## Bos taurus RSL1D1 – Ribosomal L1 domain-containing protein 1

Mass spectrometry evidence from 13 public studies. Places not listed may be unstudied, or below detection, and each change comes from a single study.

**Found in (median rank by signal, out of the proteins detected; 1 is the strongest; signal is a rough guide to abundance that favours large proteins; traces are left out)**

  MDBK cells (Bos taurus with Caprine alphaherpesvirus 1): rank 450 of 3100 (1 study)
  MDBK cells: rank 520 of 3100 (1 study)
  granulosa cells: rank 660 of 4100 (1 study)
  peripheral blood lymphocytes: rank 510 of 1900 (1 study)
  blastocyst: rank 600 of 2200 (2 studies, 460 to 740)
  myoblasts: rank 910 of 4800 (1 study)
  endometrial epithelial cells: rank 590 of 1700 (1 study)
  rumen epithelium: rank 1000 of 3000 (1 study)
  soft palate epithelial cells (Bos taurus with Foot-and-mouth disease virus): rank 1300 of 2400 (1 study)
  cumulus cells: rank 1400 of 2100 (1 study)
  testis: rank 2200 of 4400 (1 study)
  anterior pituitary: rank 2200 of 3800 (1 study)

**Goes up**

  blastocyst vs 8-12 cell stage [pools of 4 in vivo-developed embryos from Holstein donor cows]: quantified only in blastocyst (n=4)

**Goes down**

  conventional differentiation medium vs undifferentiated myoblasts in myoblast medium [primary bovine myoblast lines derived from skeletal muscle and expanded in culture]: 1.7-fold (n=2)